Homo sapiens Ras association domain-containing protein 1 (RASSF1)

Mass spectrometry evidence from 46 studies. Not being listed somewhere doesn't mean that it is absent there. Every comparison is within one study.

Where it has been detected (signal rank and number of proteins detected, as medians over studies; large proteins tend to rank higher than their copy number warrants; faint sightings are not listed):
HFFF-TERT fibroblasts (Homo sapiens with human cytomegalovirus) — no. 3100 of 7300 (1 study)
HFFF2 cells (Homo sapiens with Human betaherpesvirus 5) — no. 3900 of 6800 (1 study)
T cells — no. 3500 of 5100 (1 study)
fibroblasts (Homo sapiens with Human betaherpesvirus 5) — no. 4100 of 6900 (1 study)
SNU-C5 cells (Homo sapiens with Escherichia coli) — no. 4900 of 9100 (1 study)
HFFF-TERT fibroblasts (Homo sapiens with Human betaherpesvirus 5) — no. 4100 of 6200 (1 study)
SNU-C5 cells — no. 4600 of 8000 (1 study)
fibroblasts — no. 4500 of 7300 (3 studies, 3900 to 5100)
1321N1 cells — no. 5600 of 11000 (1 study)
fibroblasts (Homo sapiens with human cytomegalovirus) — no. 4500 of 6600 (1 study)
HFFF2 cells — no. 4600 of 6700 (1 study)
A375 cells — no. 5400 of 9000 (1 study)
MD55A3 cells — no. 5000 of 7700 (1 study)
mesangial cells — no. 4800 of 6800 (1 study)
HEK293T cells — no. 5500 of 8800 (2 studies, 4000 to 7000)
SUM159PT cells — no. 5000 of 7200 (1 study)
fibroblasts (Homo sapiens with Murine respirovirus) — no. 5100 of 7300 (1 study)
mobilized peripheral blood CD34+ cells — no. 5400 of 8300 (1 study)
PSN1 cells — no. 5600 of 8900 (1 study)
lymphoma cell lines — no. 5700 of 9100 (1 study)
kidney tubular epithelial cells — no. 6000 of 9200 (1 study)
HCT116 cells — no. 6300 of 9900 (2 studies, 5600 to 7100)
MDA-MB-468 cells — no. 6800 of 11000 (1 study)
HEK293 cells — no. 7100 of 11000 (1 study)
Huh7 cells — no. 7400 of 11000 (1 study)
LS180 cells — no. 7500 of 11000 (1 study)

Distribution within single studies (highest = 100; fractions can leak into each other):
BT-549 cells 100, HCC1954 cells 86, HCC1937 cells 81, HCC70 cells 66, down to SK-BR-3 cells 49
HCC1419 cells 100, CAL-51 cells 95, HCC1143 cells 84, SUM149PT cells 77, down to MCF7 cells 45
BT-549 cells 100, MDA-MB-468 cells 98, HCC1937 cells 67, MDA-MB-231 cells 62, down to MDA-MB-453 cells 42
KARPAS-45 cells 100, Jurkat cells 100, ALL-SIL cells 98, DND-41 cells 78, down to TANOUE cells 26
fractions of HEK293T cells: REEP5-positive ER membrane vesicles 100, microsomes 10, whole 6
fractions of HEK293T cells: SEC61b-positive ER membrane vesicles 100, microsomes 34, whole 19

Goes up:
influenza A virus infection (18 h) vs mock [human A549 cells]: 2.1x (n=3)
alpha variant SARS-CoV-2 (7 days) vs not infected [human Calu-3 lung adenocarcinoma cells]: 1.5x (n=3)
embryoid body differentiation vs undifferentiated stem cells [embryoid bodies differentiated from human HS980 embryonic stem cells vs human HS980 embryonic stem cells]: 1.4x (n=3)
NUP58 hypomorphic mutant clones vs empty vector control, both early passage [human HAP1 cells]: 1.8x (n=3)
auxin-induced UPF1 depletion (6 h) vs DMSO [human HCT116 cells with auxin-inducible degron-tagged UPF1]: 3.3x (n=4)
auxin-induced UPF1 depletion (12 h) vs DMSO [human HCT116 cells with auxin-inducible degron-tagged UPF1]: 3.2x (n=3)
auxin-induced UPF1 depletion (15 h) vs DMSO [human HCT116 cells with auxin-inducible degron-tagged UPF1]: 3.1x (n=5)
auxin-induced UPF1 depletion (18 h) vs DMSO [human HCT116 cells with auxin-inducible degron-tagged UPF1]: 3.1x (n=5)
auxin-induced UPF1 depletion (24 h) vs DMSO [human HCT116 cells with auxin-inducible degron-tagged UPF1]: 2.4x (n=4)
HCMV infection (72 h) vs mock, in wild-type cells [human HFF-1 foreskin fibroblasts]: 1.6x (n=4)
vaccinia virus 8 h vs 18 h mock [human HFFF-TERT fibroblasts]: 1.3x (n=3)
MG132 (from 2 h after infection) vs no MG132, in vaccinia virus infection at 12 h [human HFFF-TERT fibroblasts]: 1.5x (n=3)
narciclasine (24 h) vs DMSO [human HMC3 microglial cells]: 3.3x (n=3)
Torin2 (24 h) vs DMSO [human HMC3 microglial cells]: 2.4x (n=3)
6 h (S phase) vs 0 h after release from palbociclib arrest [human hTERT-RPE-1 cells synchronised with palbociclib]: 1.5x (n=2)
10 h (G2) vs 0 h after release from palbociclib arrest [human hTERT-RPE-1 cells synchronised with palbociclib]: 1.9x (n=2)
15 h (M/early G1) vs 0 h after release from palbociclib arrest [human hTERT-RPE-1 cells synchronised with palbociclib]: 2.2x (n=2)
8 uM Bortezomib (4 h) vs untreated, proliferative cells [human IMR90 lung fibroblasts]: 2.1x (n=4)
8 uM Bortezomib (4 h) vs untreated, senescent cells [human IMR90 lung fibroblasts]: 2.2x (n=4)
vvDD-IL15 vaccinia virus infection vs mock [human PANC-1 pancreatic carcinoma cells]: 1.5x (n=4)
vvDD-IL2 vaccinia virus infection vs mock [human PANC-1 pancreatic carcinoma cells]: 1.4x (n=4)

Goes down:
6 Gy irradiation (48 h) vs untreated, in PBRM1 knockout cells [human 1BR3-hTERT immortalized fibroblasts]: 1.4x (n=2)
gefitinib (48 h) vs untreated, both with control siRNA [human A431 epidermoid carcinoma cells]: 1.5x (n=3)
Torin vs DMSO [cultured human cells (FamC set)]: 1.5x (n=4)
Inflachromene (5 days) vs untreated [proliferative early-passage human IMR90 lung fibroblasts]: 1.9x (n=3)
serum starvation (0.01% FBS, 1 day) vs complete medium [proliferative early-passage human IMR90 lung fibroblasts]: 2x (n=3)
iPSC 201B7 vs parental dermal fibroblasts [human induced pluripotent stem cells 201B7 vs human dermal fibroblasts HDF1388 in culture]: quantified only in Fibroblasts (n=3)
palbociclib (7 days) vs DMSO, in serum-containing medium [human MDA-MB-231 breast cancer cells]: 1.4x (n=2)
DOT1L inhibitor plus EZH2 inhibitor vs DMSO [human OCI-Ly18 diffuse large B cell lymphoma cells]: 1.5x (n=4)
EZH2 inhibitor vs DMSO [human OCI-Ly7 diffuse large B cell lymphoma cells]: 1.5x (n=4)
compound T (48 h) vs DMSO [human PC3 cells]: 3.2x (n=3)

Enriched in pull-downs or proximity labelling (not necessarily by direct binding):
p62 pull-down vs IgG control, untreated cells [anti-p62 immunoprecipitates from human A549 cells vs IgG control immunoprecipitates from human A549 cells]: quantified only in p62 IP untreated (n=4)
PLK1-3HA pull-down vs control pull-down [anti-HA pull-downs from human cultured cells arrested in mitosis with nocodazole and treated with BI-2536]: quantified only in PLK1-3HA (n=6)

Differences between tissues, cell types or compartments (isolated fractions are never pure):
nucleus vs cytosol, resting cells [Homo sapiens CD4+ T cells]: 2.1x lower (n=3)

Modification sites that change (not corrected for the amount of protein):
S207 phosphorylation (Q9NS23): DYRK1B-SFB overexpression (doxycycline, 36 h) vs DYRK1B control line [human RPE1 epithelial cells]: 1.7x higher (n=2)